== Homo sapiens SFT2D2, Vesicle transport protein SFT2B [O95562] ==

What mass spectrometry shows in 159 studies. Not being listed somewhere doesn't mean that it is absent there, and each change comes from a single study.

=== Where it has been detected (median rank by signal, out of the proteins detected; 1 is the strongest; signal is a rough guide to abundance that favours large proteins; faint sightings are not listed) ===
- blood; #760 of 3400 (1 study)
- T-REx-293 cells; #1900 of 8900 (1 study)
- CD4+ CAR-T cells; #1500 of 5100 (1 study)
- SW1463 cells; #1900 of 8600 (1 study)
- CD8+ CAR-T cells; #1800 of 6400 (1 study)
- intermediate monocytes; #1400 of 4100 (1 study)
- CD8+ T cell clones; #1300 of 2800 (1 study)
- MAST109 cells; #2200 of 8700 (1 study)
- IMR-90 cells; #2100 of 7500 (1 study)
- KCNR cells; #2400 of 8700 (1 study)
- MFM223 and MDA-MB-231 cells; #2200 of 6900 (1 study)
- LS174T cells; #2000 of 6000 (1 study)
- H441 cells; #2500 of 7600 (3 studies, 1400 to 4300)
- SK-MEL-2 cells; #2300 of 6600 (1 study)
- BLM cells; #2500 of 7700 (1 study)
- Mast97 cells; #2800 of 8700 (1 study)
- AC16 cells; #2500 of 6500 (2 studies, 2300 to 2800)
- KM12C cells; #2600 of 6800 (1 study)
- THP-1 cells; #2600 of 6100 (3 studies, 2500 to 3200)
- cholangiocytes; #2900 of 7500 (1 study)
- A431 cells; #3100 of 8000 (2 studies, 2200 to 3900)
- HCT116 cells; #2900 of 7200 (7 studies, 2300 to 6200)
- platelets; #2100 of 3800 (2 studies, 2000 to 2300)
- brainstem; #2200 of 4000 (1 study)
- olfactory bulb; #2100 of 3300 (1 study)
- A549 cells; #3300 of 8100 (7 studies, 2100 to 5600)
- SW620 cells; #3000 of 6700 (2 studies, 2800 to 3300)
- NCI-H1975 cells; #3400 of 7900 (1 study)
- PSN1 cells; #3700 of 8900 (1 study)
- dermal fibroblasts; #3300 of 7100 (2 studies, 1700 to 4900)
- sperm; #2800 of 5000 (3 studies, 2500 to 5600)
- A375 cells; #3500 of 8000 (5 studies, 2000 to 5600)
- K562 cells; #3200 of 6600 (6 studies, 1900 to 3900)
- OV231 cells; #3300 of 7200 (1 study)
- LPS141 cells; #3600 of 8200 (1 study)
- HaCaT cells; #3900 of 9000 (2 studies, 3300 to 4400)
- SW480 cells; #3300 of 6500 (3 studies, 2300 to 4100)
- microglia; #3500 of 7200 (1 study)
- Huh7 cells (Homo sapiens with Severe acute respiratory syndrome coronavirus 2); #3600 of 7600 (1 study)
- MIA PaCa-2 cells; #3200 of 6100 (3 studies, 2300 to 3300)
- NCI-H2030 cells; #3700 of 7900 (1 study)
- HEK293 cells; #3700 of 7400 (8 studies, middle half 3100 to 4100)
- substantia nigra; #3200 of 5200 (1 study)
- lymphoma cell lines; #4200 of 9100 (1 study)
- HEK293T cells; #4100 of 8600 (3 studies, 4100 to 5800)
- Jurkat cells; #3900 of 7500 (5 studies, 3100 to 4100)
- SK-MEL-147 cells; #4000 of 8000 (1 study)
- SK-MEL-28 cells; #4800 of 11000 (1 study)
- HPAF-II cells; #3200 of 4900 (1 study)
- SK-OV-3 cells; #3200 of 4800 (1 study)
- head and neck squamous cell carcinoma tumor; #4500 of 9200 (1 study)
- valve interstitial cells; #4100 of 7600 (1 study)
- KM12SM cells; #3800 of 6700 (1 study)
- HL-60 cells; #3500 of 5500 (2 studies)
- LNCaP cells; #3700 of 6000 (1 study)
- PEO1 cells; #3800 of 6300 (1 study)
- VCaP cells; #4000 of 7100 (1 study)
- SH-SY5Y cells; #3800 of 6300 (3 studies, 2400 to 4100)
- liver metastasis; #4100 of 7000 (1 study)
- Huh7 cells; #4800 of 9800 (3 studies, 3600 to 6100)
- AML cells; #3800 of 6000 (1 study)
- trophectoderm-like cells; #4600 of 8600 (1 study)
- intestinal organoid monolayers; #4000 of 6300 (1 study)
- DU145 cells; #4000 of 6200 (2 studies, 3800 to 4100)
- PL-21 cells; #3800 of 5700 (1 study)
- liver; #3800 of 5600 (3 studies, 2700 to 3800)
- PANC-1 cells; #4400 of 7600 (2 studies, 4000 to 4800)
- mobilized peripheral blood CD34+ cells; #4600 of 8300 (1 study)
- foreskin fibroblasts; #4300 of 7200 (1 study)
- synovial membrane; #4200 of 7000 (1 study)
- intestinal organoid monolayers (Homo sapiens with microbial community); #4100 of 6300 (1 study)
- mesenchymal stem cells; #4100 of 6300 (1 study)
- MCF10A cells; #4700 of 8300 (2 studies, 4300 to 5100)
- MCF7 cells; #4400 of 7200 (3 studies, 3200 to 5200)
- SIG-M5 cells; #4000 of 5800 (1 study)
- MDA-MB-468 cells; #5500 of 11000 (1 study)
- COR-L24 cells; #4900 of 8500 (1 study)
- 293T cells (Homo sapiens with Severe acute respiratory syndrome coronavirus 2); #4700 of 7600 (1 study)
- SKM-1 cells; #4200 of 6000 (1 study)
- proximal tubular epithelial cells; #4300 of 6400 (1 study)
- PC-3 cells; #4700 of 7500 (4 studies, 3300 to 5600)
- 293T cells; #4700 of 7600 (1 study)
- iPSC-derived macrophages; #5200 of 9100 (1 study)
- Huh7 cells (Homo sapiens with MERS coronavirus); #4600 of 6900 (1 study)
- HT-29 cells; #5000 of 8300 (2 studies, 3600 to 6400)
- leukemic stem/progenitor cells; #4900 of 7800 (1 study)
- ovarian tumor; #5300 of 8900 (1 study)
- gastric cancer cell lines; #4900 of 7500 (1 study)
- HepG2 cells; #4800 of 7200 (5 studies, 1300 to 5600)
- OVCAR-3 cells; #5300 of 8700 (2 studies, 3900 to 6600)
- HAP1 cells; #4900 of 7100 (3 studies, 3600 to 5400)
- A549 cells (Homo sapiens with Influenza A virus); #5500 of 8800 (2 studies, 4900 to 6100)
- Merkel cell carcinoma xenograft tumor (Homo sapiens with Mus musculus); #6100 of 11000 (1 study)
- MDA-MB-231 cells; #6100 of 9500 (2 studies, 5800 to 6300)
- cultured cancer cells; #5800 of 8300 (1 study)
- SNU-C5 cells (Homo sapiens with Escherichia coli); #6300 of 9100 (1 study)
- LS180 cells; #7200 of 11000 (1 study)
- 1321N1 cells; #7500 of 11000 (1 study)

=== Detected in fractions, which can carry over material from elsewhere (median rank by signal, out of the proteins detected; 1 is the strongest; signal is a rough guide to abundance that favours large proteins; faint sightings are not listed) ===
- IMR-5 cells, plasma membrane; #570 of 4500 (1 study)
- ARPE-19 cells, late endosomes; #440 of 2400 (1 study)
- Kelly cells, plasma membrane; #770 of 3400 (1 study)
- A549 cells, early endosomes (Homo sapiens with Influenza A virus); #1200 of 7400 (1 study)
- SH-SY5Y cells, plasma membrane; #980 of 4600 (1 study)
- ARPE-19 cells, early endosomes; #760 of 2600 (1 study)
- neuroblastoma xenograft, plasma membrane; #1100 of 4300 (1 study)
- A549 cells, late endosomes (Homo sapiens with Influenza A virus); #1600 of 7200 (1 study)

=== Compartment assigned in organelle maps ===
- cytoplasm (UniProt gives membrane); MRC-5 cells, fibroblasts
- plasma membrane; HFFF2 cells, HEK293 cells

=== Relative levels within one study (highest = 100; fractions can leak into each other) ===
- biliary tract cancer cell lines 100, upper aerodigestive tract cancer cell lines 42, kidney cancer cell lines 41, central nervous system cancer cell lines 35, down to thyroid cancer cells 12
- HCC1569 cells 100, BT-549 cells 67, HCC1937 cells 66, HCC70 cells 64, down to LCC2 cells 42
- HCC1599 cells 100, HCC2157 cells 65, MDA-MB-468 cells 61, BT-549 cells 56, down to MDA-MB-453 cells 35
- SK-MEL-2 cells 100, A431 cells 89, K562 cells 68, BLM cells 65, down to SK-MEL-147 cells 27

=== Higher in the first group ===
- laser-microdissected epithelial cells from human fallopian tube lesions and high-grade serous carcinoma | invasive carcinoma vs FOXJ1-negative epithelium | 2.8× (n=6)
- patient-derived GNS166 glioma stem cells cultured as adherent neural stem cell cultures | 5 µM FRB44 vs untreated | 2.6× (n=4)
- human HCT116 cells with auxin-inducible degron-tagged UPF1 | auxin-induced UPF1 depletion (18 h) vs DMSO | 1.5× (n=5)
- human HEK293T cells | MG132 vs DMSO in complete medium | 1.8× (n=4)
- human HEK293T cells | MG132 vs DMSO in cysteine-free medium | 1.9× (n=4)
- H9 human embryonic stem cells differentiating into induced neurons by NGN2 induction | day 1 vs day 0 of neuronal differentiation | 1.6× (n=2)
- H9 human embryonic stem cells differentiating into induced neurons by NGN2 induction | day 2 vs day 0 of neuronal differentiation | 1.4× (n=2)
- human induced pluripotent stem cells differentiated into keratinocytes in culture | day 17 of differentiation vs day 0 | 4× (n=5)
- human Ff-I01 iPSCs differentiated into hepatocyte-like cells in 2D culture | day 7 of differentiation vs day 0 iPSCs | 3.3× (n=3)
- human Ff-I01 iPSCs differentiated into hepatocyte-like cells in 2D culture | day 9 of differentiation vs day 0 iPSCs | 5.3× (n=3)
- human Ff-I01 iPSCs differentiated into hepatocyte-like cells in 2D culture | day 11 of differentiation vs day 0 iPSCs | 6.4× (n=3)
- human Ff-I01 iPSCs differentiated into hepatocyte-like cells in 2D culture | day 13 of differentiation vs day 0 iPSCs | 9.7× (n=3)
- human Ff-I01 iPSCs differentiated into hepatocyte-like cells in 2D culture | day 21 of differentiation vs day 0 iPSCs | 12× (n=3)
- chronically BRAF-inhibitor adapted human K029A melanoma cells | pitavastatin (24 h) vs DMSO, in LacZ-expressing cells | 1.5× (n=3)
- lysosomes isolated by Lyso-IP from human K562 CRISPRi cells (total lysosomal extract) | ATP6V1E1 knockdown vs non-targeting control | 2.1× (n=3)
- human LNCaP cells grown in charcoal-stripped serum medium | 10 nM R1881 vs ethanol vehicle | 1.8× (n=3)
- human LNCaP cells | compound T (48 h) vs DMSO | 1.8× (n=3)
- human MDA-MB-231 triple-negative breast cancer cells | cisplatin-resistant vs cisplatin-sensitive | 1.7× (n=3)
- human MDA-MB-231 breast cancer cells | palbociclib (7 days) vs DMSO, in serum-containing medium | 2.2× (n=2)
- human MDA-MB-231 breast cancer cells | palbociclib (7 days) vs DMSO, serum-free medium for the last 24 h | 1.7× (n=3)
- primary human myotubes differentiated in culture from skeletal muscle myoblasts in serum-free medium | IGF1 supplementation vs none, day 7 of differentiation | 5.7× (n=4)
- primary human myotubes differentiated in culture from skeletal muscle myoblasts in serum-free medium | IGF1 supplementation vs none, day 9 of differentiation | 6.8× (n=4)
- primary human myotubes differentiated in culture from skeletal muscle myoblasts in serum-free medium | day 10 vs day 1 of differentiation, without IGF1 | 3.3× (n=4)
- primary human myotubes differentiated in culture from skeletal muscle myoblasts in serum-free medium | day 10 vs day 1 of differentiation, with IGF1 | 4.5× (n=4)
- human PANC-1 pancreatic cancer cells | RMC-7977 (24 h) vs DMSO | 2× (n=3)
- human pancreatic ductal adenocarcinoma cells | sotorasib plus JWJ-01-306 vs sotorasib alone (3 days) | 1.6× (n=3)
- human pancreatic ductal adenocarcinoma cells | sotorasib plus JWJ-01-306 vs sotorasib alone (5 days) | 1.7× (n=3)
- pancreatic cells differentiated in vitro from human embryonic stem cell line HUES8 | day 59 duct-like organoids vs day 13 pancreatic progenitors | 1.7× (n=3)
- in vitro differentiated human SGBS adipocytes | 10 µM TBBPA vs DMSO (8 days) | 2.9× (n=4)
- in vitro differentiated human SGBS adipocytes | 10 µM TCBPA vs DMSO (8 days) | 1.6× (n=4)
- small extracellular vesicles from human triple-negative breast cancer cells | chloroquine vs untreated | 1.5× (n=3)

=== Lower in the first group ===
- migrasomes purified from human 786-O renal carcinoma cells | ITM2B knockdown vs control | 1.9× (n=3)
- cultured human cells (FamC set) | Torin vs DMSO | 1.3× (n=4)
- human Hep3B hepatoma cells with endogenous PNPLA3 (HiBiT-tagged) | PNPLA3-I148M vs wild-type PNPLA3 | 1.9× (n=8)
- human Hep3B hepatoma cells with endogenous PNPLA3 (HiBiT-tagged) | PNPLA3-I148M vs wild-type PNPLA3, both treated with oleic acid for 16 h | 2.1× (n=8)
- human HMC3 microglial cells | narciclasine (24 h) vs DMSO | 1.9× (n=3)
- NP-40-insoluble fraction of human IMR90 lung fibroblasts | replicative senescent vs proliferative, both ATP-supplemented | 1.6× (n=4)
- human induced pluripotent stem cells 201B7 vs human dermal fibroblasts HDF1388 in culture | iPSC 201B7 vs parental dermal fibroblasts | 2.6× (n=3)
- human iPSC-derived macrophages (KOLF2 line) differentiated in culture | LPS (24 h) vs unstimulated | 2.1× (n=3)
- human KASUMI-10 acute lymphoblastic leukemia cells | triciribine (24 h) vs DMSO (24 h) | 1.3× (n=4)
- human NCI-H1944 lung adenocarcinoma cells | IFN-γ (48 h) vs no IFN-γ, both with negative control siRNA | 1.3× (n=3)
- human NCI-H1944 lung adenocarcinoma cells | IFN-γ (48 h) vs no IFN-γ, both with PTP4A1 siRNA | 1.4× (n=3)
- human SH-SY5Y neuroblastoma cells | differentiated vs undifferentiated, wild type | 1.5× (n=3)

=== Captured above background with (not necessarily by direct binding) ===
- probe-labelled, click-enriched proteins from human HEK293T cells overexpressing ZDHHC15 | ZDHHC15(Y184G) vs wild-type ZDHHC15, both labelled with 20-cPr probe | 2.6× (n=4)
- probe-labelled, click-enriched proteins from human HEK293T cells overexpressing ZDHHC20 | ZDHHC20(Y181G) vs wild-type ZDHHC20, both labelled with 18-Bz probe | 3.2× (n=4)
- click chemistry streptavidin pull-downs (hydroxylamine eluted) from human HEK293T cells | alk-16 labelling vs DMSO, both hydroxylamine eluted | quantified only in alk-16 (n=3)

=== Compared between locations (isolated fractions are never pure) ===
- extracellular vesicles isolated by density gradient from postmortem brain tissue of individuals with Alzheimer's disease | density fraction 7 (mitochondria-enriched EVs) vs fraction 4 (endo-lysosomal-enriched EVs) | 2× lower (n=8)
- Homo sapiens CD4+ T cells | membrane/organelle fraction vs cytosol, resting cells | 2.7× higher (n=3)
- Homo sapiens | cultured fibroblasts vs cultured keratinocytes | 5× lower (n=5)
- Homo sapiens | HT-29 cells vs iPSCs | 2.5× higher (n=3)

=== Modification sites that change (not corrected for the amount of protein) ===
- S20 phosphorylation (O95562): human HaCaT cells | 10% serum (10 min) vs untreated | 120× higher (n=4)
- S9 phosphorylation (O95562): human BL-2 Burkitt lymphoma cells | 30 min anti-IgM stimulation vs unstimulated, both with DMSO solvent | 2.4× higher (n=2)
- S9 phosphorylation (O95562): washed blood platelets from healthy adult volunteers | CRP-XL (10 µg/ml, 5 min) vs resting | 3.5× higher (n=5)
- S9 phosphorylation (O95562): human liver cancer cells | PIM3 overexpression vs control | 1.5× lower (n=3)